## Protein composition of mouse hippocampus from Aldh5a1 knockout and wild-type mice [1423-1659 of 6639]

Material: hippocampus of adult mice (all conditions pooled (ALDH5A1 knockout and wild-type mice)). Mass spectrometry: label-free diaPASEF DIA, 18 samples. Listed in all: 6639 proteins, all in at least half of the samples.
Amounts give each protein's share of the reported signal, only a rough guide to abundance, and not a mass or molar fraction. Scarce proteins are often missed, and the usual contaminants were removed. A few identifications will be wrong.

Rank,Gene,Protein id,Protein name,Abundance (%),Seen in
1423,Hacd3,Q8K2C9,Very-long-chain (3R)-3-hydroxyacyl-CoA dehydratase 3,0.011,18/18
1424,Blmh,Q8R016,Bleomycin hydrolase,0.011,18/18
1425,Hebp1,A0A140T8J4,Heme-binding protein 1,0.011,18/18
1426,Mff,Q6PCP5,Mitochondrial fission factor,0.011,18/18
1427,Shmt2,Q9CZN7,"Serine hydroxymethyltransferase, mitochondrial",0.011,18/18
1428,Snph,Q80U23,Syntaphilin,0.011,18/18
1429,Ckap4,Q8BMK4,Cytoskeleton-associated protein 4,0.011,18/18
1430,Snrpb,P27048,Small nuclear ribonucleoprotein-associated protein B,0.011,18/18
1431,Stk39,Q9Z1W9,STE20/SPS1-related proline-alanine-rich protein kinase,0.011,18/18
1432,Rab3gap2,A0A0A6YWM5,RAB3 GTPase activating protein subunit 2,0.011,18/18
1433,Cbr3,Q8K354,Carbonyl reductase [NADPH] 3,0.011,18/18
1434,Enpep,P16406,Glutamyl aminopeptidase,0.011,18/18
1435,Tpr,F6ZDS4,Nucleoprotein TPR,0.011,18/18
1436,Crtac1,Q8R555,Cartilage acidic protein 1,0.011,18/18
1437,Aqp4,P55088,Aquaporin-4,0.011,18/18
1438,Wfs1,P56695,Wolframin,0.011,18/18
1439,Cops4,O88544,COP9 signalosome complex subunit 4,0.011,18/18
1440,Snx12,O70493,Sorting nexin-12,0.011,18/18
1441,Gpx4,O70325,Phospholipid hydroperoxide glutathione peroxidase GPX4,0.011,18/18
1442,Vps25,Q9CQ80,Vacuolar protein-sorting-associated protein 25,0.011,18/18
1443,Arf4,P61750,ADP-ribosylation factor 4,0.011,18/18
1444,Enpp6,Q8BGN3,Glycerophosphocholine cholinephosphodiesterase ENPP6,0.011,18/18
1445,Atxn2l,Q7TQH0,Ataxin-2-like protein,0.011,18/18
1446,Rbbp4,Q60972,Histone-binding protein RBBP4,0.011,18/18
1447,Madd,A2AGQ4,MAP kinase-activating death domain protein,0.011,18/18
1448,Tanc2,A2A690,Protein TANC2,0.011,18/18
1449,U2surp,Q6NV83,U2 snRNP-associated SURP motif-containing protein,0.011,18/18
1450,Gnaz,O70443,Guanine nucleotide-binding protein G(z) subunit alpha,0.011,18/18
1451,Hars2,Q99KK9,"Histidine--tRNA ligase, mitochondrial",0.011,18/18
1452,Arhgap1,Q5FWK3,Rho GTPase-activating protein 1,0.011,18/18
1453,Plppr3,Q7TPB0,Phospholipid phosphatase-related protein type 3,0.011,18/18
1454,M6pr,P24668,Cation-dependent mannose-6-phosphate receptor,0.011,18/18
1455,Camkk2,Q8C078,Calcium/calmodulin-dependent protein kinase kinase 2,0.011,18/18
1456,Gmps,Q3THK7,GMP synthase [glutamine-hydrolyzing],0.011,18/18
1457,Cacybp,Q9CXW3,Calcyclin-binding protein,0.011,18/18
1458,Ndufb9,Q9CQJ8,NADH dehydrogenase [ubiquinone] 1 beta subcomplex subunit 9,0.011,18/18
1459,Plpbp,Q9Z2Y8,Pyridoxal phosphate homeostasis protein,0.011,18/18
1460,Hnrnph3,D3YWT1,Heterogeneous nuclear ribonucleoprotein H3,0.011,18/18
1461,Ndufb11,O09111,"NADH dehydrogenase [ubiquinone] 1 beta subcomplex subunit 11, mitochondrial",0.011,18/18
1462,Pmpcb,Q9CXT8,Mitochondrial-processing peptidase subunit beta,0.011,18/18
1463,Ptma,P26350,Prothymosin alpha,0.011,18/18
1464,Matn2,O08746,Matrilin-2,0.011,15/18
1465,Camk4,P08414,Calcium/calmodulin-dependent protein kinase type IV,0.011,18/18
1466,Clpp,O88696,"ATP-dependent Clp protease proteolytic subunit, mitochondrial",0.011,18/18
1467,Macrod2,Q3UYG8,ADP-ribose glycohydrolase MACROD2,0.011,18/18
1468,Snrpa1,P57784,U2 small nuclear ribonucleoprotein A',0.011,18/18
1469,Gcdh,Q60759,"Glutaryl-CoA dehydrogenase, mitochondrial",0.011,18/18
1470,Rala,P63321,Ras-related protein Ral-A,0.011,18/18
1471,Mtx1,P47802,Metaxin-1,0.011,18/18
1472,Vat1l,Q80TB8,Synaptic vesicle membrane protein VAT-1 homolog-like,0.011,18/18
1473,Gsta4,P24472,Glutathione S-transferase A4,0.011,18/18
1474,Cdipt,Q8VDP6,CDP-diacylglycerol--inositol 3-phosphatidyltransferase,0.011,18/18
1475,Scn2b,Q56A07,Sodium channel regulatory subunit beta-2,0.011,18/18
1476,Atcay,Q8BHE3,Caytaxin,0.011,18/18
1477,Erlin2,Q8BFZ9,Erlin-2,0.011,18/18
1478,Hm13,Q9D8V0,Signal peptide peptidase,0.011,18/18
1479,Nampt,Q99KQ4,Nicotinamide phosphoribosyltransferase,0.011,18/18
1480,Pclo,Q9QYX7,Protein piccolo,0.011,18/18
1481,Ctnnd1,P30999,Catenin delta-1,0.011,18/18
1482,Gm20521,D3Z5F7,Bcl-2-like protein 2,0.011,18/18
1483,Adam22,Q9R1V6,Disintegrin and metalloproteinase domain-containing protein 22,0.011,18/18
1484,Septin10,Q8C650,Septin-10,0.011,18/18
1485,Sec11c,Q9D8V7,Signal peptidase complex catalytic subunit SEC11C,0.011,18/18
1486,Vps26a,P40336,Vacuolar protein sorting-associated protein 26A,0.011,18/18
1487,Eif3b,Q8JZQ9,Eukaryotic translation initiation factor 3 subunit B,0.011,18/18
1488,Timm8a1,Q9WVA2,Mitochondrial import inner membrane translocase subunit Tim8 A,0.011,18/18
1489,Retreg1,Q8VE91,Reticulophagy regulator 1,0.011,12/18
1490,Tmem35a,Q9D328,Novel acetylcholine receptor chaperone,0.011,18/18
1491,Erc1,F8VPM7,ELKS/RAB6-interacting/CAST family member 1,0.011,18/18
1492,Nploc4,P60670,Nuclear protein localization protein 4 homolog,0.011,18/18
1493,Letm1,Q9Z2I0,Mitochondrial proton/calcium exchanger protein,0.011,18/18
1494,Smap2,Q7TN29,Stromal membrane-associated protein 2,0.011,18/18
1495,Fermt2,Q8CIB5,Fermitin family homolog 2,0.011,18/18
1496,Nae1,Q8VBW6,NEDD8-activating enzyme E1 regulatory subunit,0.011,18/18
1497,Vps45,P97390,Vacuolar protein sorting-associated protein 45,0.011,18/18
1498,Plbd2,Q3TCN2,Putative phospholipase B-like 2,0.011,18/18
1499,Nudc,O35685,Nuclear migration protein nudC,0.01,18/18
1500,Dnajb11,Q99KV1,DnaJ homolog subfamily B member 11,0.01,18/18
1501,Epm2aip1,Q8VEH5,EPM2A-interacting protein 1,0.01,18/18
1502,Arglu1,Q3UL36,Arginine and glutamate-rich protein 1,0.01,18/18
1503,Aprt,P08030,Adenine phosphoribosyltransferase,0.01,18/18
1504,Cnpy2,Q9QXT0,Protein canopy homolog 2,0.01,18/18
1505,Asap2,Q7SIG6,"Arf-GAP with SH3 domain, ANK repeat and PH domain-containing protein 2",0.01,18/18
1506,Lmo7,F6VG99,LIM domain only 7,0.01,18/18
1507,Fsd1,Q7TPM6,Fibronectin type III and SPRY domain-containing protein 1,0.01,18/18
1508,Mt-Cyb,P00158,Cytochrome b,0.01,18/18
1509,Shisa6,Q3UH99,Protein shisa-6,0.01,18/18
1510,Sec14l2,Q99J08,SEC14-like protein 2,0.01,18/18
1511,Gm49486,E9QAC6,Galectin,0.01,18/18
1512,Vgf,Q0VGU4,Neurosecretory protein VGF,0.01,18/18
1513,Plgrkt,Q9D3P8,Plasminogen receptor (KT),0.01,18/18
1514,Kgd4,Q9CQX8,Alpha-ketoglutarate dehydrogenase component 4,0.01,18/18
1515,Nt5c,Q9JM14,"5'(3')-deoxyribonucleotidase, cytosolic type",0.01,18/18
1516,Mydgf,Q9CPT4,Myeloid-derived growth factor,0.01,18/18
1517,Acp2,P24638,Lysosomal acid phosphatase,0.01,18/18
1518,Nlgn2,Q69ZK9,Neuroligin-2,0.01,18/18
1519,Ap3s1,Q9DCR2,AP-3 complex subunit sigma-1,0.01,18/18
1520,Ptpra,Q91V35,Receptor-type tyrosine-protein phosphatase alpha,0.01,18/18
1521,Arfgap2,Q99K28,ADP-ribosylation factor GTPase-activating protein 2,0.01,18/18
1522,Pcca,Q91ZA3,"Propionyl-CoA carboxylase alpha chain, mitochondrial",0.01,18/18
1523,Acad9,Q8JZN5,"Complex I assembly factor ACAD9, mitochondrial",0.01,18/18
1524,Mob4,Q6PEB6,MOB-like protein phocein,0.01,18/18
1525,Lsm12,Q9D0R8,Protein LSM12,0.01,18/18
1526,Inpp1,P49442,Inositol polyphosphate 1-phosphatase,0.01,18/18
1527,Acadvl,P50544,"Very long-chain specific acyl-CoA dehydrogenase, mitochondrial",0.01,18/18
1528,Uso1,Q9Z1Z0,General vesicular transport factor p115,0.01,18/18
1529,Sf3b2,Q3UJB0,Splicing factor 3B subunit 2,0.01,18/18
1530,Macroh2a2,Q8CCK0,Core histone macro-H2A.2,0.01,18/18
1531,Snrpa,Q62189,U1 small nuclear ribonucleoprotein A,0.01,18/18
1532,Lman2,Q9DBH5,Vesicular integral-membrane protein VIP36,0.01,18/18
1533,Krt8,P11679,"Keratin, type II cytoskeletal 8",0.01,18/18
1534,Grm2,Q14BI2,Metabotropic glutamate receptor 2,0.01,18/18
1535,Myh11,A0A338P6K2,Myosin-11,0.01,18/18
1536,Erp29,P57759,Endoplasmic reticulum resident protein 29,0.01,18/18
1537,Ap3d1,O54774,AP-3 complex subunit delta-1,0.01,18/18
1538,Sh3glb1,Q9JK48,Endophilin-B1,0.01,18/18
1539,Ctnnd2,O35927,Catenin delta-2,0.01,18/18
1540,Gsk3a,Q2NL51,Glycogen synthase kinase-3 alpha,0.01,18/18
1541,Ngef,Q8CHT1,Ephexin-1,0.01,18/18
1542,U2af1,Q9D883,Splicing factor U2AF 35 kDa subunit,0.01,18/18
1543,Eif3l,Q8QZY1,Eukaryotic translation initiation factor 3 subunit L,0.01,18/18
1544,Mecp2,Q9Z2D6,Methyl-CpG-binding protein 2,0.01,18/18
1545,Ahsa1,Q8BK64,Activator of 90 kDa heat shock protein ATPase homolog 1,0.01,18/18
1546,Psmb3,Q9R1P1,Proteasome subunit beta type-3,0.01,18/18
1547,Clstn1,Q9EPL2,Calsyntenin-1,0.01,18/18
1548,Rbm3,O89086,RNA-binding protein 3,0.01,18/18
1549,Rhot1,Q8BG51,Mitochondrial Rho GTPase 1,0.01,18/18
1550,Trim9,E9QLH4,Tripartite motif-containing 9,0.01,18/18
1551,Farsa,Q8C0C7,Phenylalanine--tRNA ligase alpha subunit,0.01,18/18
1552,Bcat1,Q8CBC8,Branched-chain-amino-acid aminotransferase,0.01,18/18
1553,Mccc1,Q99MR8,"Methylcrotonoyl-CoA carboxylase subunit alpha, mitochondrial",0.01,18/18
1554,Mtfp1,Q9CRB8,Mitochondrial fission process protein 1,0.01,18/18
1555,Igsf21,Q7TNR6,Immunoglobulin superfamily member 21,0.01,18/18
1556,Nipsnap3b,Q9CQE1,Protein NipSnap homolog 3B,0.01,18/18
1557,Wdr54,Q9R0D8,WD repeat-containing protein 54,0.01,18/18
1558,Rnpep,Q8VCT3,Aminopeptidase B,0.01,18/18
1559,RTRAF,Q9CQE8,"RNA transcription, translation and transport factor protein",0.01,18/18
1560,Rims1,Q99NE5,Regulating synaptic membrane exocytosis protein 1,0.01,18/18
1561,Plxna1,P70206,Plexin-A1,0.01,18/18
1562,Eif4g1,Q6NZJ6,Eukaryotic translation initiation factor 4 gamma 1,0.01,18/18
1563,Bag6,Q9Z1R2,Large proline-rich protein BAG6,0.01,18/18
1564,Srsf10,Q9R0U0,Serine/arginine-rich splicing factor 10,0.0099,18/18
1565,Klc2,D3YXZ3,Kinesin light chain,0.0099,18/18
1566,Nenf,Q9CQ45,Neudesin,0.0099,18/18
1567,Dnajb1,Q9QYJ3,DnaJ homolog subfamily B member 1,0.0099,18/18
1568,Slc2a3,P32037,"Solute carrier family 2, facilitated glucose transporter member 3",0.0099,18/18
1569,Pfdn2,O70591,Prefoldin subunit 2,0.0099,18/18
1570,Fbxl16,A2RT62,F-box/LRR-repeat protein 16,0.0099,18/18
1571,Pa2g4,P50580,Proliferation-associated protein 2G4,0.0099,18/18
1572,Bub3,Q9WVA3,Mitotic checkpoint protein BUB3,0.0099,18/18
1573,Gabrb2,P63137,Gamma-aminobutyric acid receptor subunit beta-2,0.0099,18/18
1574,Abhd6,Q8R2Y0,Monoacylglycerol lipase ABHD6,0.0098,18/18
1575,Cse1l,Q9ERK4,Exportin-2,0.0098,18/18
1576,Eif1ax,Q8BMJ3,"Eukaryotic translation initiation factor 1A, X-chromosomal",0.0098,18/18
1577,Prep,Q9QUR6,Prolyl endopeptidase,0.0098,18/18
1578,Mapk8ip1,Q9WVI9,C-Jun-amino-terminal kinase-interacting protein 1,0.0098,18/18
1579,Elavl3,Q60900,ELAV-like protein 3,0.0098,18/18
1580,Lsm3,P62311,U6 snRNA-associated Sm-like protein LSm3,0.0098,18/18
1581,Csnk1d,Q9DC28,Casein kinase I isoform delta,0.0098,18/18
1582,Ppp6r2,Q8R3Q2,Serine/threonine-protein phosphatase 6 regulatory subunit 2,0.0098,18/18
1583,Relch,A0A087WSS1,RAB11-binding protein RELCH,0.0098,18/18
1584,Frrs1l,B1AXV0,DOMON domain-containing protein FRRS1L,0.0098,18/18
1585,Sf3b1,Q99NB9,Splicing factor 3B subunit 1,0.0098,18/18
1586,Hsd17b10,Q99N15,3-hydroxyacyl-CoA dehydrogenase type-2,0.0098,18/18
1587,Eif2s1,Q6ZWX6,Eukaryotic translation initiation factor 2 subunit 1,0.0098,18/18
1588,Gja1,P23242,Gap junction alpha-1 protein,0.0097,18/18
1589,Gnl1,P36916,Guanine nucleotide-binding protein-like 1,0.0097,18/18
1590,Cops3,O88543,COP9 signalosome complex subunit 3,0.0097,18/18
1591,Prepl,Q8C167,Prolyl endopeptidase-like,0.0097,18/18
1592,Glrx3,Q9CQM9,Glutaredoxin-3,0.0097,18/18
1593,Trappc1,Q5NCF2,Trafficking protein particle complex subunit 1,0.0097,18/18
1594,Serpina1a/Serpina1c,P07758,Alpha-1-antitrypsin 1-1,0.0097,18/18
1595,Serpinb6,Q60854,Serpin B6,0.0097,18/18
1596,Nfu1,Q9QZ23,"NFU1 iron-sulfur cluster scaffold homolog, mitochondrial",0.0097,18/18
1597,Stxbp5l,Q5DQR4,Syntaxin-binding protein 5-like,0.0097,18/18
1598,Nif3l1,Q9EQ80,NIF3-like protein 1,0.0097,18/18
1599,Usp14,Q9JMA1,Ubiquitin carboxyl-terminal hydrolase 14,0.0097,18/18
1600,Sar1b,Q9CQC9,Small COPII coat GTPase SAR1B,0.0097,18/18
1601,Pfdn6,Q03958,Prefoldin subunit 6,0.0097,18/18
1602,Kctd16,Q5DTY9,BTB/POZ domain-containing protein KCTD16,0.0097,18/18
1603,Auh,Q9JLZ3,"Methylglutaconyl-CoA hydratase, mitochondrial",0.0097,18/18
1604,Ndufb7,Q9CR61,NADH dehydrogenase [ubiquinone] 1 beta subcomplex subunit 7,0.0097,18/18
1605,Septin2,P42208,Septin-2,0.0097,18/18
1606,Cops7a,Q9CZ04,COP9 signalosome complex subunit 7a,0.0096,18/18
1607,Psmd9,Q9CR00,26S proteasome non-ATPase regulatory subunit 9,0.0096,18/18
1608,Oxsr1,Q6P9R2,Serine/threonine-protein kinase OSR1,0.0096,18/18
1609,Kif13a,F8VQ75,Kinesin family member 13A,0.0096,16/18
1610,Ephb1,Q8CBF3,Ephrin type-B receptor 1,0.0096,18/18
1611,Pmm1,O35621,Phosphomannomutase 1,0.0096,18/18
1612,Col4a2,P08122,Collagen alpha-2(IV) chain,0.0096,18/18
1613,Dgkz,A2AHJ7,Diacylglycerol kinase,0.0096,18/18
1614,Chp1,P61022,Calcineurin B homologous protein 1,0.0096,18/18
1615,Isyna1,Q9JHU9,Inositol-3-phosphate synthase 1,0.0096,18/18
1616,Erc2,Q6PH08,ERC protein 2,0.0096,18/18
1617,Hibadh,Q99L13,"3-hydroxyisobutyrate dehydrogenase, mitochondrial",0.0096,18/18
1618,Kalrn,A2CG49,Kalirin,0.0096,18/18
1619,Kpna3,O35344,Importin subunit alpha-4,0.0096,18/18
1620,Scarb2,O35114,Lysosome membrane protein 2,0.0095,18/18
1621,Tomm40,Q9QYA2,Mitochondrial import receptor subunit TOM40 homolog,0.0095,18/18
1622,Ca14,Q9WVT6,Carbonic anhydrase 14,0.0095,17/18
1623,Mdp1,Q9D967,Magnesium-dependent phosphatase 1,0.0095,18/18
1624,Stmn3,O70166,Stathmin-3,0.0095,18/18
1625,Snrpd3,P62320,Small nuclear ribonucleoprotein Sm D3,0.0095,18/18
1626,Hnrnpll,Q921F4,Heterogeneous nuclear ribonucleoprotein L-like,0.0095,18/18
1627,Sugt1,Q9CX34,Protein SGT1 homolog,0.0095,18/18
1628,Casp3,P70677,Caspase-3,0.0095,18/18
1629,Hmgcs1,Q8JZK9,"Hydroxymethylglutaryl-CoA synthase, cytoplasmic",0.0095,18/18
1630,Stam,P70297,Signal transducing adapter molecule 1,0.0095,18/18
1631,Epn1,Q80VP1,Epsin-1,0.0095,18/18
1632,Acsl4,Q9QUJ7,Long-chain-fatty-acid--CoA ligase 4,0.0095,18/18
1633,Nedd4,P46935,E3 ubiquitin-protein ligase NEDD4,0.0095,18/18
1634,Afdn,Q9QZQ1,Afadin,0.0095,18/18
1635,Tollip,Q9QZ06,Toll-interacting protein,0.0095,18/18
1636,Hars1,Q61035,"Histidine--tRNA ligase, cytoplasmic",0.0095,18/18
1637,Tra2a,Q6PFR5,Transformer-2 protein homolog alpha,0.0095,18/18
1638,Cntnap2,E9QNF7,Contactin associated protein-like 2,0.0095,18/18
1639,Gk,Q64516,Glycerol kinase,0.0095,18/18
1640,Rab39b,Q8BHC1,Ras-related protein Rab-39B,0.0094,18/18
1641,Cmpk2,Q3U5Q7,"UMP-CMP kinase 2, mitochondrial",0.0094,18/18
1642,Psph,Q99LS3,Phosphoserine phosphatase,0.0094,18/18
1643,Bcl2l13,P59017,Bcl-2-like protein 13,0.0094,18/18
1644,Anxa3,O35639,Annexin A3,0.0094,18/18
1645,Dtd1,Q9DD18,D-aminoacyl-tRNA deacylase 1,0.0094,18/18
1646,Snap29,Q9ERB0,Synaptosomal-associated protein 29,0.0094,18/18
1647,Myo6,E9Q174,Unconventional myosin-VI,0.0094,18/18
1648,Nlgn3,Q8BYM5,Neuroligin-3,0.0094,18/18
1649,Mthfd1,Q922D8,"C-1-tetrahydrofolate synthase, cytoplasmic",0.0094,18/18
1650,Nlgn1,Q99K10,Neuroligin-1,0.0094,18/18
1651,Vps33a,Q9D2N9,Vacuolar protein sorting-associated protein 33A,0.0094,18/18
1652,Actl6b,Q99MR0,Actin-like protein 6B,0.0094,18/18
1653,Pacs1,Q8K212,Phosphofurin acidic cluster sorting protein 1,0.0094,18/18
1654,Ppp2r2d,Q925E7,Serine/threonine-protein phosphatase 2A 55 kDa regulatory subunit B delta isoform,0.0094,18/18
1655,Clic4,Q9QYB1,Chloride intracellular channel protein 4,0.0094,18/18
1656,Gng10,Q9CXP8,Guanine nucleotide-binding protein G(I)/G(S)/G(O) subunit gamma-10,0.0094,18/18
1657,Hsdl1,Q8BTX9,Inactive hydroxysteroid dehydrogenase-like protein 1,0.0094,18/18
1658,Blvra,Q9CY64,Biliverdin reductase A,0.0094,18/18
1659,Tmx2,Q9D710,Thioredoxin-related transmembrane protein 2,0.0093,18/18